Title: Tbc1d8 (TBC1 domain family member 8) in Mus musculus

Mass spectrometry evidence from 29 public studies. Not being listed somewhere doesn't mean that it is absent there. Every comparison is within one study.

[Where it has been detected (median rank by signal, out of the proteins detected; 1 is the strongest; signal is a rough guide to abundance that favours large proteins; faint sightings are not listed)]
bone marrow neutrophils  rank 1900 of 3800 (2 studies, 1600 to 2100)
MutuDC cells  rank 2500 of 6400 (1 study)
striatum  rank 3100 of 8800 (1 study)
sperm  rank 2200 of 4200 (1 study)
lung neutrophils  rank 2300 of 4200 (1 study)
NIH-3T3 cells  rank 2900 of 6800 (1 study)
bone marrow-derived dendritic cells  rank 2200 of 3200 (1 study)
mini-oocytes  rank 3100 of 6000 (1 study)
Hoxb8-derived neutrophils  rank 2600 of 3900 (1 study)
testis  rank 3800 of 8400 (3 studies, 3700 to 5600)
microglia  rank 3900 of 8500 (2 studies, 2900 to 4900)
pancreatic epithelial cells  rank 3400 of 5400 (1 study)
spinal cord macrophages  rank 4300 of 8400 (1 study)
retina  rank 4100 of 7300 (1 study)
preosteoclasts  rank 3800 of 5600 (1 study)
spermatocytes  rank 4500 of 7000 (1 study)
podocytes  rank 4600 of 7400 (1 study)
MIN6 cells  rank 4900 of 8300 (1 study)
hippocampus  rank 5800 of 8400 (1 study)
liver  rank 6000 of 8900 (2 studies, 4900 to 7100)
brain  rank 7400 of 11000 (1 study)

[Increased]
day 4 neutrophils vs day 0 progenitors, control cells [neutrophils differentiated from mouse Hoxb8 cells for 4 days vs mouse Hoxb8 cell-derived progenitors, before differentiation]: quantified only in d4 control (n=3)
postnatal day 5 vs day 2 [oocytes isolated from mouse ovaries]: 3.7× (n=6)

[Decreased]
methyl beta-cyclodextrin (24 h) vs vehicle [membrane fraction of bone marrow cells from INR leukemic mice cultured ex vivo]: 1.5× (n=3)
CMTR1 conditional knockout (Emx1-Cre) vs wild type [hippocampus of 10-week-old male mice]: 1.6× (n=4)
IgE and IL-4 vs untreated [cultured primary mouse mast cells]: 2.1× (n=4)
IgE and IL-33 vs untreated [cultured primary mouse mast cells]: 1.9× (n=4)
IL-4 and IL-33 vs untreated [cultured primary mouse mast cells]: 1.9× (n=4)
IgE, IL-4 and IL-33 vs untreated [cultured primary mouse mast cells]: 1.7× (n=4)
postnatal day 15 vs day 10 [oocytes isolated from mouse ovaries]: 2.5× (n=6)

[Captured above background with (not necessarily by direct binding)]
neurofascin-155-TurboID proximity labelling vs no-TurboID control [streptavidin pull-downs from sternocleidomastoid muscle of biotin-injected mice]: quantified only in Nfasc-TurboID (n=2)

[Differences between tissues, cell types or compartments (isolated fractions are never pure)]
pDC vs cDC1 [Mus musculus]: 1.7× higher (n=4)
pDC vs cDC2 [Mus musculus]: 3.2× higher (n=4)